GABARAPL1 Gamma-aminobutyric acid receptor-associated protein-like 1, Homo sapiens [Q9H0R8]

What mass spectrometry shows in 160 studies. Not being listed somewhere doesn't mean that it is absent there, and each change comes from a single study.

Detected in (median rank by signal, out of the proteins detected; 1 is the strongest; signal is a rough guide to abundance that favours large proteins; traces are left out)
* mammary epithelial and breast cancer cell lines; #75 of 4300 (1 study)
* MAST109 cells; #860 of 8700 (1 study)
* A549-ACE2 cells; #750 of 5700 (1 study)
* Mast97 cells; #1000 of 8700 (1 study)
* A549-ACE2 cells (Homo sapiens with Severe acute respiratory syndrome-related coronavirus); #920 of 5700 (1 study)
* KCNR cells; #1200 of 8700 (1 study)
* entorhinal cortex; #980 of 4800 (1 study)
* perirhinal cortex; #1000 of 4900 (1 study)
* CA1 region of hippocampus; #1100 of 5300 (1 study)
* Huh7 cells; #1600 of 7800 (4 studies, 1000 to 3500)
* frontal cortex; #1300 of 5300 (2 studies, 1000 to 1700)
* trophectoderm-like cells; #1700 of 8600 (1 study)
* Hs 578T cells; #1400 of 5500 (1 study)
* jejunal mucosa; #1600 of 6400 (1 study)
* retina; #940 of 2100 (1 study)
* jejunal enterocytes; #1700 of 6200 (1 study)
* A549-ACE2 cells (Homo sapiens with Severe acute respiratory syndrome coronavirus 2); #1700 of 5700 (1 study)
* prefrontal cortex; #1600 of 5100 (2 studies, 780 to 2400)
* lymphoma cell lines; #2200 of 9100 (1 study)
* temporal cortex; #1700 of 5300 (1 study)
* hippocampus; #1500 of 4200 (3 studies, 1100 to 2000)
* microglia; #2300 of 7200 (1 study)
* HFFF-TERT fibroblasts (Homo sapiens with human cytomegalovirus); #2300 of 7300 (1 study)
* iPSC-derived neurons; #2400 of 7500 (2 studies, 2300 to 2500)
* induced neurons; #2500 of 7600 (3 studies, 2400 to 4100)
* monocyte-derived macrophages; #2200 of 5700 (3 studies, 870 to 2300)
* MV4-11 cells; #2400 of 6600 (2 studies, 2100 to 2700)
* jejunal enteroids; #2400 of 6700 (1 study)
* cerebral cortex; #2200 of 5600 (3 studies, 1500 to 2900)
* Ramos cells; #2400 of 6600 (1 study)
* OCI-AML2 cells; #2000 of 4400 (1 study)
* HFF-1 cells; #2500 of 7200 (2 studies, 2500 to 2600)
* SW480 cells; #2800 of 8500 (3 studies, 2200 to 3300)
* OCI-AML3 cells; #2000 of 4300 (1 study)
* middle temporal gyrus; #1800 of 3200 (1 study)
* SH-SY5Y cells; #3000 of 9400 (3 studies, 1400 to 3000)
* sensorimotor cortex; #1800 of 3200 (1 study)
* dorsolateral prefrontal cortex; #1700 of 2800 (1 study)
* occipital cortex; #2000 of 3800 (1 study)
* U-87 MG cells; #1600 of 2500 (1 study)
* valve interstitial cells; #2900 of 7600 (1 study)
* brain; #2400 of 5100 (3 studies, 1900 to 3400)
* keratinocytes; #2100 of 3800 (1 study)
* parietal cortex; #2100 of 3700 (1 study)
* A2780 cells; #2900 of 7300 (1 study)
* myocardium; #2700 of 6000 (1 study)
* coronary artery smooth muscle cells; #2200 of 4000 (1 study)
* fibroblasts (Homo sapiens with human cytomegalovirus); #2900 of 6600 (1 study)
* A549 cells; #3000 of 7200 (5 studies, 2300 to 4200)
* left ventricle; #2900 of 6700 (2 studies, 2800 to 3000)
* hESC-derived organoids; #3100 of 7200 (1 study)
* skull bone marrow; #2400 of 4300 (1 study)
* HEK293T cells; #3300 of 8000 (4 studies, 3100 to 3800)
* anterior lens capsule; #2700 of 5500 (1 study)
* induced pluripotent stem cells; #3400 of 8100 (3 studies, 2800 to 3600)
* RCC4 cells; #3000 of 6300 (1 study)
* Ewing sarcoma cells; #3300 of 7300 (1 study)
* heart; #2500 of 4200 (1 study)
* synovial fibroblasts; #3000 of 6000 (1 study)
* K029A cells; #3200 of 6600 (1 study)
* OVCAR-3 cells; #3600 of 8700 (2 studies, 3500 to 3800)
* HT-29 cells; #3800 of 9100 (3 studies, 3300 to 5200)
* cholangiocytes; #3400 of 7500 (1 study)
* iPSC-derived macrophages; #3800 of 9100 (1 study)
* A-498 cells; #3400 of 7400 (1 study)
* U937 cells; #2600 of 4400 (1 study)
* HEK293 cells; #3600 of 7700 (5 studies, 1600 to 5400)
* HFF-1 cells (Homo sapiens with Human betaherpesvirus 5); #2900 of 5100 (1 study)
* substantia nigra; #3000 of 5200 (1 study)
* umbilical vein endothelial cells; #3100 of 5600 (2 studies, 2400 to 3700)
* HFFF-TERT fibroblasts (Homo sapiens with Human betaherpesvirus 5); #3600 of 7800 (1 study)
* BT-20 cells; #3800 of 8100 (1 study)
* cortical organoids; #3100 of 5500 (2 studies)
* BT-549 cells; #3600 of 7200 (2 studies, 2800 to 4400)
* fibroblasts; #3500 of 6800 (1 study)
* MDA-MB-231 cells; #3400 of 6300 (2 studies, 1900 to 4900)
* ChiPS4 cells; #2700 of 3900 (1 study)
* renal proximal tubular epithelial cells (Homo sapiens with BK polyomavirus); #3500 of 6400 (1 study)
* renal proximal tubular epithelial cells; #3500 of 6400 (1 study)
* cultured adipocytes; #3400 of 6000 (1 study)
* proximal tubular epithelial cells; #3600 of 6400 (1 study)
* vertebra; #3400 of 5700 (1 study)
* kidney cortex; #3600 of 6200 (1 study)
* endothelial colony forming cells; #4200 of 8300 (1 study)
* embryonic stem cells; #4400 of 9200 (2 studies, 3200 to 5700)
* iPSC-derived dopaminergic neurons; #4300 of 8800 (1 study)
* HaCaT cells; #4100 of 7700 (2 studies, 3800 to 4400)
* HepG2 cells; #4400 of 8900 (2 studies, 4000 to 4800)
* OV231 cells; #4000 of 7200 (1 study)
* fibroblasts (Homo sapiens with Human betaherpesvirus 5); #4000 of 6900 (1 study)
* right atrium; #3500 of 5300 (1 study)
* Ishikawa cells; #4100 of 6800 (1 study)
* left atrium; #3700 of 5300 (1 study)
* HaCaT cells (Homo sapiens with Human alphaherpesvirus 1); #3800 of 5800 (1 study)
* LPS141 cells; #4200 of 6600 (1 study)
* Jurkat cells; #4200 of 6800 (3 studies, 2200 to 4200)
* iPSC-derived cardiomyocytes; #4200 of 6500 (3 studies, 2300 to 5400)
* DLD-1 cells; #5000 of 9300 (2 studies, 4200 to 5700)
* white matter; #4300 of 6900 (1 study)
* HFFF2 cells (Homo sapiens with Human betaherpesvirus 5); #4300 of 6800 (1 study)
* HFFF2 cells; #4300 of 6700 (1 study)
* iPSC-derived myoblasts; #4000 of 5700 (1 study)
* EBC-1 cells; #4500 of 7100 (1 study)
* Caco-2 cells (Homo sapiens with Severe acute respiratory syndrome coronavirus 2); #4700 of 7400 (1 study)
* dermal fibroblasts; #4400 of 6400 (3 studies, 3400 to 4500)
* pancreas; #4400 of 6400 (1 study)
* OV81.2 cells; #4700 of 7200 (1 study)
* foreskin fibroblasts; #5300 of 9000 (1 study)
* LX-2 cells; #4800 of 7300 (2 studies, 4500 to 5000)
* A375 cells; #4800 of 7400 (2 studies, 4200 to 5400)
* Caco-2 cells; #4800 of 7400 (1 study)
* ARPE-19 cells; #5300 of 8300 (1 study)
* glioma stem cells; #5500 of 8500 (2 studies, 4800 to 6200)
* A549 cells (Homo sapiens with Influenza A virus); #5700 of 8800 (2 studies, 5600 to 5700)
* MDA-MB-468 cells; #5800 of 8800 (2 studies, 4300 to 7300)
* embryoid bodies; #6000 of 8900 (1 study)
* SK-MEL-28 cells; #7400 of 11000 (1 study)

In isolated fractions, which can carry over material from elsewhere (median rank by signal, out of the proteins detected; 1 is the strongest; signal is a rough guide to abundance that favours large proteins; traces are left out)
* SW480 cells, culture medium; #670 of 5100 (1 study)

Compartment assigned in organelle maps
* cytosol; NCI-H2009 cells, SGBS preadipocytes, iNeurons

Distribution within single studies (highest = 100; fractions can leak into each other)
* BT-20 cells 100, SUM149PT cells 69, HCC38 cells 61, HCC1419 cells 59, down to MCF7 cells 21
* MDA-MB-468 cells 100, HCC1937 cells 95, SUM185PE cells 82, BT-549 cells 45, down to MDA-MB-453 cells 8
* MOLT-16 cells 100, TALL-104 cells 93, TANOUE cells 59, PEER cells 55, down to MHH-CALL-2 cells 6
* NCI-H23 cells culture medium 100, NCI-H1975 cells culture medium 52, NCI-H1437 cells culture medium 30

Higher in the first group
* vemurafenib (24 h) vs untreated, in human A375 melanoma cells: 2x (n=3)
* gefitinib (48 h) vs untreated, both with BCL6 siRNA, in human A431 epidermoid carcinoma cells: 1.5x (n=3)
* TGS1 knockdown vs control shRNA, in human acute myeloid leukaemia cells: 1.7x (n=3)
* cortical organoids (IDMA medium) vs undifferentiated iPSCs, in 10-week cortical organoids differentiated from human induced pluripotent stem cells vs human induced pluripotent stem cells (UCLiOO017-A-1 line): 1.8x (n=3)
* Torin plus ATR inhibitor vs Torin alone, in cultured human cells (FamB set): 3.3x (n=4)
* 14 days of differentiation (PBS) vs undifferentiated, in human neural stem cells differentiated in culture for 14 days vs human neural stem cells in culture: quantified only in PBS (n=3)
* 5 µM FRB44 vs untreated, in patient-derived GNS166 glioma stem cells cultured as adherent neural stem cell cultures: 1.7x (n=4)
* chloroquine vs untreated, in human Hap1 cells: 1.8x (n=2)
* auxin-induced UPF1 depletion (6 h) vs DMSO, in human HCT116 cells with auxin-inducible degron-tagged UPF1: 1.5x (n=4)
* auxin-induced UPF1 depletion (12 h) vs DMSO, in human HCT116 cells with auxin-inducible degron-tagged UPF1: 3x (n=3)
* auxin-induced UPF1 depletion (15 h) vs DMSO, in human HCT116 cells with auxin-inducible degron-tagged UPF1: 3.2x (n=5)
* auxin-induced UPF1 depletion (18 h) vs DMSO, in human HCT116 cells with auxin-inducible degron-tagged UPF1: 2.8x (n=5)
* auxin-induced UPF1 depletion (24 h) vs DMSO, in human HCT116 cells with auxin-inducible degron-tagged UPF1: 2.9x (n=4)
* chronic heat stress 39 °C for 4 days vs 37 °C, Hsp90β knockout, in human HEK293T cells: 1.5x (n=3)
* Torin2 (24 h) vs DMSO, in human HMC3 microglial cells: 1.9x (n=3)
* replicative senescent vs proliferative, in NP-40-soluble fraction of human IMR90 lung fibroblasts: 1.7x (n=4)
* replicative senescent vs proliferative, in total lysate of human IMR90 lung fibroblasts: 1.5x (n=4)
* DMAG-17 (3 days) vs untreated, in proliferative early-passage human IMR90 lung fibroblasts: 3.1x (n=3)
* serum starvation (0.01% FBS, 1 day) vs complete medium, in proliferative early-passage human IMR90 lung fibroblasts: 1.8x (n=3)
* Ngn2-induced neurons (18 days) vs hiPSCs, in human hiPSC-derived Ngn2-induced neurons vs human hiPSCs: 2.4x (n=2)
* day 7 of neuronal induction vs undifferentiated iPSCs, in human iPSC-derived cells carrying doxycycline-inducible NGN2, cultured feeder-free: 2.3x (n=3)
* day 14 of neuronal induction vs undifferentiated iPSCs, in human iPSC-derived cells carrying doxycycline-inducible NGN2, cultured feeder-free: 1.5x (n=3)
* iPSC 201B7 vs parental dermal fibroblasts, in human induced pluripotent stem cells 201B7 vs human dermal fibroblasts HDF1388 in culture: 1.5x (n=3)
* basal-out suspension culture vs Matrigel culture, both in differentiation medium for 6 days, in human jejunal enteroids derived from adult stem cells: 1.6x (n=4)
* apical-out suspension culture vs Matrigel culture, both in differentiation medium for 6 days, in human jejunal enteroids derived from adult stem cells: 1.8x (n=4)
* chronic BRAF-inhibitor resistant vs parental, both DMSO-treated, in human K029A melanoma cells: 1.5x (n=3)
* MYLIP knockdown vs non-targeting control, in lysosomes isolated by Lyso-IP from human K562 CRISPRi cells (total lysosomal extract): 1.6x (n=3)
* ATP6V1E1 knockdown vs non-targeting control, in lysosomes isolated by Lyso-IP from human K562 CRISPRi cells (total lysosomal extract): 7x (n=3)
* triciribine (6 h) vs DMSO (6 h), in human KASUMI-10 acute lymphoblastic leukemia cells: 1.6x (n=4)
* triciribine (24 h) vs DMSO (24 h), in human KASUMI-10 acute lymphoblastic leukemia cells: 1.8x (n=4)
* cisplatin-resistant vs cisplatin-sensitive, in human MDA-MB-231 triple-negative breast cancer cells: 1.8x (n=3)
* palbociclib (7 days) vs DMSO, in serum-free culture medium of human MDA-MB-231 breast cancer cells: 1.9x (n=3)
* IFN-γ (24 h) vs no IFN-γ, both with negative control siRNA, in human NCI-H1944 lung adenocarcinoma cells: 1.7x (n=3)
* IFN-γ (48 h) vs no IFN-γ, both with negative control siRNA, in human NCI-H1944 lung adenocarcinoma cells: 1.8x (n=3)
* IFN-γ (24 h) vs no IFN-γ, both with PTP4A1 siRNA, in human NCI-H1944 lung adenocarcinoma cells: 1.7x (n=3)
* IFN-γ (48 h) vs no IFN-γ, both with PTP4A1 siRNA, in human NCI-H1944 lung adenocarcinoma cells: 1.8x (n=3)
* 10 µM TBBPA vs DMSO (8 days), in in vitro differentiated human SGBS adipocytes: 1.6x (n=4)
* differentiation for 10 days vs undifferentiated, wild type, in human SH-SY5Y neuroblastoma cells: quantified only in WT differentiated 10 (n=3)
* PMA-differentiated M0 macrophages vs undifferentiated THP-1 monocytes, in PMA-differentiated human THP-1 macrophages vs human THP-1 cells: quantified only in M0 (n=3)
* Nutlin-3a (24 h) vs DMSO, in parental cells, in human U2OS osteosarcoma cells: 1.6x (n=10)
* Nutlin-3a (24 h) vs DMSO, in RFX7 knock-out cells, in human U2OS osteosarcoma cells: 1.6x (n=10)
* reconditioning with whole blood vs decellularized, in tissue-engineered human veins: 1.6x (n=15)

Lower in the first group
* 22Rv1 prostate cancer cells vs benign RWPE-1 cells, both in MEM, in human 22Rv1 prostate cancer cells vs human RWPE-1 benign prostate epithelial cells: quantified only in RWPE-1 MEM (n=3)
* DZNep vs vehicle, mock-infected, in human A549-ACE2 cells: 1.9x (n=4)
* alpha variant SARS-CoV-2 (7 days) vs not infected, in human Calu-3 lung adenocarcinoma cells: 1.3x (n=3)
* COX6B1 knockout vs wild type, in human HEK293 cells: 1.5x (n=3)
* passage 0 vs day 17 of differentiation, in human induced pluripotent stem cells differentiated into keratinocytes in culture: 1.8x (n=5)
* HSV-1 (MOI 0.1, 5 days) vs mock infection, in human iPSC-derived (KOLF2.1J) neurons differentiated for 21 days: 2x (n=3)
* HSV-1 (MOI 1, 5 days) vs mock infection, in human iPSC-derived (KOLF2.1J) neurons differentiated for 21 days: 1.8x (n=3)
* WEHI-092 (10 µM, 24 h) vs DMSO, in human MDA-MB-231 breast cancer cells: 1.9x (n=5)
* WEHI-092 (24 h) vs DMSO, in human MDA-MB-231 breast cancer cells: 1.9x (n=5)
* MVA infection (12 h) vs mock-infected (12 h), in PMA-differentiated human THP-1 macrophages: 1.6x (n=2)
* MVA infection with cytosine arabinoside (12 h) vs mock-infected (12 h), in PMA-differentiated human THP-1 macrophages: 1.5x (n=2)
* 2% DMSO vs N2B27 medium without DMSO, in human naive pluripotent stem cells differentiated in 2D culture toward trophectoderm: 2.1x

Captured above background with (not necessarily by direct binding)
* FLAG-GABARAPL1 pull-down vs control, in anti-FLAG pull-downs from human HEK293T cells: quantified only in GABARAPL1 WT (n=2)
* FLAG-GABARAPL1 Y49A/L50A mutant pull-down vs control, in anti-FLAG pull-downs from human HEK293T cells: quantified only in GABARAPL1 mutant (n=2)
* FAM134B BiCAP pull-down vs control vector pull-down, in anti-GFP BiCAP pull-downs from human HEK293T cells co-expressing V1 and V2 constructs: quantified only in FAM134B (n=3)
* FAM134B BiCAP pull-down vs control vector pull-down, both with Torin 1, in anti-GFP BiCAP pull-downs from human HEK293T cells co-expressing V1 and V2 constructs: quantified only in FAM134B Torin (n=3)
* Flag-p62 pull-down vs empty vector pull-down, in anti-Flag pull-downs from human HEK293T cells: quantified only in Flag-p62 (n=3)
* ATG7(1) pull-down vs uninduced control pull-down, in anti-FLAG pull-downs from human Huh7 cells: 4.7x (n=3)
* GFP-FAM134B pull-down vs GFP alone, in anti-GFP pull-downs from human U2OS cells: quantified only in FAM134B DMSO (n=3)

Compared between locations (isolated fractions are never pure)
* nucleus vs cytosol, resting cells, in Homo sapiens CD4+ T cells: 2.6x lower (n=3)
* isolated cerebral vessels vs bulk cortical tissue, in cortical brain tissue of healthy adult humans: 3.2x lower (n=4)
* hiPS cells vs HEK293 cells, both carrying inducible KRAB-dCas9, in Homo sapiens: 2.2x higher (n=3)
* fibroblast-like synoviocytes vs mesenchymal stromal cells, in Homo sapiens: 3.8x higher (n=5)